Kif1b – Kinesin-like protein KIF1B in Mus musculus

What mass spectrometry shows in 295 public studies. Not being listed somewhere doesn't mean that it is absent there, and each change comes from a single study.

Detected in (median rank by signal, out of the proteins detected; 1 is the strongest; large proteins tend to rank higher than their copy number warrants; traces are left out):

• primary neurons  #900 of 9200 (1 study)
• nucleus pulposus  #670 of 4300 (1 study)
• diaphragm  #1100 of 6100 (1 study)
• muscle stem cells  #1200 of 6900 (1 study)
• MH22a cells  #1400 of 6300 (1 study)
• rectus femoris muscle  #920 of 2700 (1 study)
• pancreas  #1700 of 7000 (3 studies, 1400 to 2900)
• thymus  #1900 of 7800 (3 studies, 1500 to 4700)
• lung fibroblasts  #1800 of 7100 (1 study)
• cortical astrocytes  #1800 of 6500 (1 study)
• C2C12 cells  #1800 of 6100 (2 studies, 1600 to 1900)
• cortical neurons (Mus musculus with West Nile virus)  #1600 of 4800 (1 study)
• cardiomyocytes  #1800 of 5800 (2 studies, 1000 to 2500)
• podocytes  #2100 of 7400 (1 study)
• tenocytes  #1900 of 6200 (1 study)
• NSC-34 cells  #2000 of 6300 (1 study)
• embryo head  #2200 of 7400 (1 study)
• N9 microglia  #2000 of 6300 (1 study)
• muscle  #1500 of 3500 (1 study)
• ML-1 cells  #2200 of 7000 (1 study)
• subcutaneous adipose tissue  #2500 of 8700 (1 study)
• B16-F10 cells  #2300 of 7400 (1 study)
• striatum  #2200 of 6500 (5 studies, 1600 to 3400)
• primary myoblasts  #2200 of 6000 (1 study)
• visceral adipose tissue  #2600 of 8700 (1 study)
• cortical neurons  #2200 of 6200 (4 studies, 1500 to 3700)
• heart left ventricle  #2100 of 5100 (1 study)
• spermatocytes  #2400 of 7000 (1 study)
• tibialis anterior muscle  #1600 of 3000 (1 study)
• fetal liver HSPCs  #1700 of 3300 (1 study)
• Hepa 1-6 cells  #2300 of 6100 (2 studies, 1300 to 3300)
• cerebral cortex  #2400 of 6700 (6 studies, 1700 to 3800)
• oocytes  #1900 of 3900 (3 studies, 1800 to 3100)
• hypothalamus  #2400 of 6300 (3 studies, 1500 to 2500)
• liver endothelial cells  #2000 of 4100 (1 study)
• gonadal white adipocytes  #2700 of 7600 (1 study)
• embryonic fibroblasts  #2500 of 6500 (15 studies, middle half 2200 to 2800)
• alveolar macrophages  #2000 of 4000 (1 study)
• thoracic aorta  #2800 of 7900 (1 study)
• muscle-tendon junction  #1900 of 3400 (1 study)
• heart  #2200 of 4500 (12 studies, middle half 1700 to 2400)
• forearm bone  #2600 of 6400 (1 study)
• naive CD4+ T cells  #2200 of 4500 (1 study)
• spleen  #3000 of 8200 (4 studies, 1800 to 5200)
• mini-oocytes  #2600 of 6000 (1 study)
• quadriceps muscle  #2200 of 4200 (2 studies, 1800 to 2600)
• liver  #2500 of 5600 (47 studies, middle half 2000 to 3300)
• gastrocnemius muscle  #2200 of 4100 (3 studies, 1400 to 2500)
• soleus muscle  #2400 of 4800 (5 studies, 1000 to 2800)
• hippocampal neurons  #3100 of 8000 (1 study)
• spleen B cells  #2500 of 5300 (1 study)
• thalamus  #3300 of 8800 (1 study)
• cortical GFP-negative cells  #2400 of 4700 (1 study)
• Paneth cells  #2400 of 4600 (1 study)
• skeletal muscle  #2200 of 3800 (8 studies, middle half 1800 to 2500)
• Paneth cells (Mus musculus with Salmonella enterica)  #2400 of 4600 (1 study)
• posterior presomitic mesoderm  #3100 of 7400 (1 study)
• kidney  #2800 of 6000 (7 studies, 1400 to 4000)
• somites  #3100 of 7500 (1 study)
• femur  #2900 of 6200 (1 study)
• NIH-3T3 cells  #3000 of 6800 (3 studies, 2400 to 3700)
• anterior presomitic mesoderm  #3200 of 7500 (1 study)
• spermatogonia  #2900 of 5900 (2 studies, 2200 to 3500)
• glomeruli  #3700 of 9700 (1 study)
• E0771 cells  #2900 of 6000 (1 study)
• mast cells  #3100 of 6600 (1 study)
• hippocampus  #2700 of 5100 (14 studies, middle half 2300 to 3300)
• spinal cord macrophages  #3500 of 8400 (1 study)
• testis  #3200 of 7200 (5 studies, 1800 to 5400)
• lung  #3100 of 6300 (9 studies, middle half 2900 to 3900)
• dorsal root ganglion  #3700 of 8800 (2 studies, 3000 to 4300)
• lung neutrophils  #2500 of 4200 (1 study)
• activated CD4+ T cells  #2600 of 4400 (1 study)
• MEF cells  #2800 of 5100 (1 study)
• retina  #3100 of 6100 (5 studies, 610 to 4200)
• neocortex  #2800 of 5100 (1 study)
• LLC cells  #2900 of 5500 (1 study)
• brain  #3200 of 6300 (18 studies, middle half 2300 to 3400)
• left atrium  #2900 of 5300 (2 studies, 2400 to 3400)
• round spermatids  #3100 of 6100 (2 studies, 2900 to 3300)
• bone marrow neutrophils  #2600 of 4200 (1 study)
• midbrain  #2900 of 5100 (1 study)
• spinal cord neural stem cells  #3000 of 5400 (1 study)
• right ventricle  #2900 of 4900 (2 studies, 2400 to 3300)
• right atrium  #3100 of 5500 (2 studies, 2600 to 3500)
• brown adipose tissue  #3000 of 5400 (4 studies, 1400 to 4000)
• microglia  #3600 of 7400 (3 studies, 2800 to 6700)
• neuroblastoma tumor  #3800 of 8200 (2 studies, 3500 to 4100)
• embryonic stem cells  #3300 of 6400 (11 studies, middle half 2400 to 3700)
• calvaria  #2800 of 4600 (1 study)
• neural retina  #3300 of 6200 (2 studies, 2500 to 4100)
• adipose tissue  #3400 of 6500 (1 study)
• preosteoclasts  #3200 of 5600 (1 study)
• bone marrow-derived macrophages  #3400 of 6400 (4 studies, 1700 to 4100)
• blood myeloid cells  #3300 of 6000 (1 study)
• ovary  #3600 of 6900 (2 studies, 2700 to 4400)
• left ventricle  #3100 of 4900 (3 studies, 2200 to 3600)
• fibroblasts  #3900 of 7900 (1 study)
• epididymal white adipose tissue  #3600 of 6700 (2 studies, 2200 to 5000)
• lung tumor  #3300 of 5500 (1 study)
• stomach  #3900 of 7700 (3 studies, 3300 to 4500)
• kidney tubules  #3600 of 6600 (1 study)
• cultured hippocampal neurons  #3000 of 4400 (1 study)
• Hoxb8-derived macrophages  #2900 of 4300 (1 study)
• cerebellum  #3600 of 6300 (4 studies, 2500 to 4000)
• cardiac outflow tract  #3500 of 6200 (1 study)
• Th2 cells  #3800 of 7200 (1 study)
• sciatic nerve  #3700 of 6700 (4 studies, 1500 to 4300)
• full-grown oocytes  #2900 of 4200 (1 study)
• hepatocytes  #3900 of 7100 (2 studies, 3300 to 4400)
• head  #3500 of 5800 (1 study)
• Th17 cells  #3600 of 6000 (1 study)
• embryo  #3500 of 5700 (1 study)
• macrophages  #3400 of 5500 (2 studies, 3400 to 3500)
• iKras PDAC cells  #3300 of 5100 (1 study)
• glomerulus  #4100 of 7200 (2 studies, 2900 to 5300)
• nucleus accumbens  #3600 of 5400 (1 study)
• prefrontal cortex  #3900 of 6400 (1 study)
• gonadal adipose tissue  #4000 of 6400 (1 study)
• CD8+ T cells  #4100 of 6900 (6 studies, 3000 to 5200)
• skin fibroblasts  #3700 of 5400 (1 study)
• MIN6 cells  #4600 of 8300 (1 study)
• liver sinusoidal endothelial cells  #4100 of 6500 (1 study)
• colon epithelial cells  #4300 of 7300 (2 studies, 3900 to 4700)
• BV-2 cells  #4400 of 7100 (2 studies, 3200 to 5600)
• hepatoma cells  #4800 of 8600 (1 study)
• intestine  #4600 of 7800 (2 studies, 4300 to 5000)
• CD4+ T cells  #4400 of 7100 (3 studies, 2900 to 5300)
• kidney glomerulus  #5000 of 8800 (1 study)
• pancreatic islets  #4900 of 8500 (2 studies, 4800 to 5000)
• IMG microglial cells  #4700 of 7700 (2 studies, 4600 to 4800)
• mammary xenograft tumor (Homo sapiens with Mus musculus)  #4800 of 8100 (1 study)
• splenic red pulp macrophages  #4300 of 6400 (1 study)
• MutuDC cells  #4300 of 6400 (1 study)
• spinal cord stem cell cultures  #4800 of 7700 (1 study)
• subcutaneous white adipose tissue  #4700 of 7100 (2 studies, 4100 to 5200)
• colon  #5600 of 9400 (2 studies, 4300 to 6900)
• cultured microglia  #4800 of 7000 (1 study)
• forebrain  #5200 of 7600 (1 study)

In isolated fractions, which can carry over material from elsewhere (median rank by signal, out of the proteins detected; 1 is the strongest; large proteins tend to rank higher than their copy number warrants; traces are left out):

• retina photoreceptor segments, photoreceptor segments  #160 of 3000 (1 study)
• retina outer nuclear layer, outer nuclear layer  #180 of 3200 (1 study)
• hippocampus, soluble fraction  #160 of 1500 (1 study)
• gastrocnemius muscle, soluble fraction  #730 of 4300 (1 study)
• heart left ventricle, soluble fraction  #970 of 3800 (1 study)
• liver, post-nuclear supernatant  #1000 of 3800 (1 study)
• C2C12 cells, nucleus  #1400 of 5800 (1 study)
• brain and spinal cord, myelin  #1200 of 4400 (1 study)
• striatum, synaptosomes  #1700 of 7800 (1 study)
• hippocampus, synaptosomes  #1400 of 5000 (1 study)
• cerebral cortex, synaptoneurosomes  #1900 of 8600 (1 study)
• C2C12 cells, cytoplasm  #1800 of 6900 (1 study)

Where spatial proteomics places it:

• cytoplasm  liver

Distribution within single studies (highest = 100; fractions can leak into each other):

• fractions of neural stem cells: cytosol 100, whole 62, nucleus 18

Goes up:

• B cells purified from lymph nodes of adult C57BL/6 mice | anti-CD40 + IL-4 (40 h) vs naive | 5.8× (n=3)
• B cells purified from lymph nodes of adult C57BL/6 mice | anti-IgM + anti-CD40 (40 h) vs naive | 3.1× (n=3)
• B cells purified from lymph nodes of adult C57BL/6 mice | anti-IgM + anti-CD40 + IL-4 (40 h) vs naive | 4.5× (n=3)
• B cells purified from lymph nodes of adult C57BL/6 mice | anti-IgM + IL-4 (40 h) vs naive | 6.9× (n=3)
• mouse embryonic fibroblasts and early iPSC colonies during reprogramming with Yamanaka factors | day 3 vs day 0 of reprogramming, CYLD-deficient | 1.5× (n=3)
• liver of Ldlr-deficient mice | high-fat diet vs regular chow diet, 6 months | 14× (n=6)
• oocyte-like cells (mini-oocytes) induced in culture from mouse embryonic stem cells vs fully grown oocytes collected from ovaries of mice | 4F mini-oocytes (day 21) vs in vivo fully grown oocytes | 2.1× (n=3)
• oocyte-like cells (mini-oocytes) induced in culture from mouse embryonic stem cells vs fully grown oocytes collected from ovaries of mice | 8F mini-oocytes (day 21) vs in vivo fully grown oocytes | 1.8× (n=3)
• sorted male germ cells from mouse testis | round spermatids vs late diplotene spermatocytes | 1.6× (n=3)

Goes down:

• FACS-sorted blood progenitor cells from mice | GATA-2 -77 enhancer mutant vs wild type | 1.6× (n=3)
• CD8 T cells from spleen of mice | Ant2 knockout vs wild type | quantified only in Wild type (n=5)
• activated OT-1 CD8 T cells expanded in culture from mouse lymph nodes, fixed and sorted by cell cycle phase | S phase vs late G1 phase | 1.6× (n=3)
• mouse embryonic fibroblasts and early iPSC colonies during reprogramming with Yamanaka factors | CYLD-deficient vs wild-type, day 3 of reprogramming | 1.6× (n=3)
• mouse embryonic fibroblasts and early iPSC colonies during reprogramming with Yamanaka factors | CYLD-deficient vs wild-type, day 4 of reprogramming | 1.7× (n=3)
• gastrocnemius muscle of adult male mice | COX10 knockout vs wild type | 1.6× (n=3)
• kidney of adult male C57Bl6 mice | 30% caloric restriction vs ad libitum feeding, both with vehicle | 2.6× (n=5)
• tibialis anterior skeletal muscle of adult mice | p300/CBP double knockout (day 5) vs wild type | 1.4× (n=3)
• sorted male germ cells from mouse testis | zygotene vs leptotene spermatocytes | 1.8× (n=3)

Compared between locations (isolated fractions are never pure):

• Mus musculus | kidney vs brain | 1.5× lower (n=2)
• Mus musculus nuclear extract | kidney vs liver, ZT4 | 2.4× lower (n=3)
• Mus musculus nuclear extract | kidney vs liver, ZT7 | 2.1× lower (n=3)
• Mus musculus | liver vs brain | 1.4× higher (n=2)
• mouse neural stem cells | nucleus vs whole cell input | 3.4× lower (n=4)
• mouse neural stem cells | nucleus vs cytosol | 5.7× lower (n=4)

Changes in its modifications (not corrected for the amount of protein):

• S1008 phosphorylation (UID106725): mouse IB10 embryonic stem cells | 1 Gy X-rays vs unirradiated, 4 h after irradiation | 1.7× higher (n=6)
• S1054 phosphorylation (Q60575): mouse 3T3-L1 adipocytes differentiated in culture | dexamethasone vs untreated, both insulin-stimulated | 3.1× lower (n=4)
• S1054 phosphorylation (Q60575): mouse 3T3-L1 adipocytes differentiated in culture | TNF vs untreated, both insulin-stimulated | 2.7× lower (n=4)
• S1054 phosphorylation (Q60575): mouse 3T3-L1 adipocytes differentiated in culture | dexamethasone vs untreated, both unstimulated | 4.1× lower (n=4)
• S1054 phosphorylation (Q60575): mouse 3T3-L1 adipocytes differentiated in culture | TNF vs untreated, both unstimulated | 3.6× lower (n=4)
• S1054 phosphorylation (Q60575): ULK1/ULK2 double knockout mouse embryonic fibroblasts | human ULK1 re-expression vs vector control, both starved in HBSS | 26× higher (n=5)
• S1054 and/or S1057 phosphorylation (Q60575): mouse embryonic stem cells (E14TG2a) differentiated towards epiblast-like cells | 72 h of epiblast-like cell induction vs untreated | quantified only in 0 min (n=4)
• S1057 phosphorylation (Q60575): mouse 3T3-L1 adipocytes differentiated in culture | chronic insulin vs untreated, both insulin-stimulated | 1.8× lower (n=4)
• S1057 phosphorylation (Q60575): mouse 3T3-L1 adipocytes differentiated in culture | TNF vs untreated, both insulin-stimulated | 1.6× lower (n=4)
• S1057 phosphorylation (Q60575): ULK1/ULK2 double knockout mouse embryonic fibroblasts | HBSS starvation (1 h) vs fed DMEM, in ULK1-re-expressing cells | 1.9× higher (n=5)
• S1057 phosphorylation (Q60575): ULK1/ULK2 double knockout mouse embryonic fibroblasts | human ULK1 re-expression vs vector control, both starved in HBSS | 1.9× lower (n=5)
• S1057 phosphorylation (Q60575): quiescent primary lung fibroblasts from mice, grown to confluence in culture | 450 mOsm/l medium vs 350 mOsm/l control, both at 37 °C | 1.4× higher (n=2)
• S1057 phosphorylation (Q60575): quiescent primary lung fibroblasts from mice, grown to confluence in culture | 32 °C vs 37 °C, both in 350 mOsm/l medium | 1.3× higher (n=2)
• S1454 phosphorylation (Q60575): mouse Ba/F3 pro-B cells expressing JAK2 V617F | Ybx1 shRNA knockdown vs non-targeting shRNA | 1.6× lower (n=4)
• S1454 phosphorylation (Q60575): brain (anterior left hemisphere) of mice | P301S (PS19) tauopathy model vs wild type | 1.6× lower (n=4)
• S1454 phosphorylation (Q60575): ULK1/ULK2 double knockout mouse embryonic fibroblasts | HBSS starvation (1 h) vs fed DMEM, in ULK1-re-expressing cells | 1.6× higher (n=5)
• S1454 phosphorylation (Q60575): quiescent primary lung fibroblasts from mice, grown to confluence in culture | 32 °C vs 37 °C, both in 350 mOsm/l medium | 1.4× higher (n=2)
• S1487 phosphorylation (Q60575): liver of mice | long-acting glucagon analogue vs vehicle, chow diet | 2.5× higher (n=4)
• S1645 phosphorylation (Q60575): cultured hippocampal neurons from mouse embryos (DIV21) | high KCl (56 mM, 5 min) vs low KCl (5.6 mM, 5 min) | 1.4× higher (n=4)
• S1645 phosphorylation (Q60575): hippocampus of 4-week-old mice | TrkC D240A;D242A knock-in vs wild type | 1.3× lower (n=4)
• S1659 phosphorylation (Q60575): mouse 3T3-L1 adipocytes differentiated in culture | chronic insulin vs untreated, both insulin-stimulated | 1.8× lower (n=4)
• S1659 phosphorylation (Q60575): mouse 3T3-L1 adipocytes differentiated in culture | dexamethasone vs untreated, both insulin-stimulated | 1.8× lower (n=4)
• S1659 phosphorylation (Q60575): mouse 3T3-L1 adipocytes differentiated in culture | TNF vs untreated, both insulin-stimulated | 1.9× lower (n=4)
• S1659 phosphorylation (Q60575): mouse 3T3-L1 adipocytes differentiated in culture | dexamethasone vs untreated, both unstimulated | 2.1× lower (n=4)
• S1659 phosphorylation (Q60575): mouse 3T3-L1 adipocytes differentiated in culture | TNF vs untreated, both unstimulated | 2.6× lower (n=4)
• S1659 phosphorylation (Q60575): quiescent primary lung fibroblasts from mice, grown to confluence in culture | 450 mOsm/l medium vs 350 mOsm/l control, both at 37 °C | 1.3× higher (n=2)
• S1659 phosphorylation (Q60575): quiescent primary lung fibroblasts from mice, grown to confluence in culture | 32 °C vs 37 °C, both in 350 mOsm/l medium | 1.5× higher (n=2)
• T1452 phosphorylation (Q60575): quiescent primary lung fibroblasts from mice, grown to confluence in culture | 450 mOsm/l medium vs 350 mOsm/l control, both at 37 °C | 1.3× higher (n=2)
• T1452 phosphorylation (Q60575): quiescent primary lung fibroblasts from mice, grown to confluence in culture | 32 °C vs 37 °C, both in 350 mOsm/l medium | 1.5× higher (n=2)
• T1650 phosphorylation (Q60575): Erk1-knockout, Erk2-null mouse embryonic stem cells expressing analogue-sensitive Erk2 Q103A and inducible cRAF-ErT2 | 1-NM-PP1 vs DMSO pretreatment, both with 4OHT induction | 1.8× lower (n=3)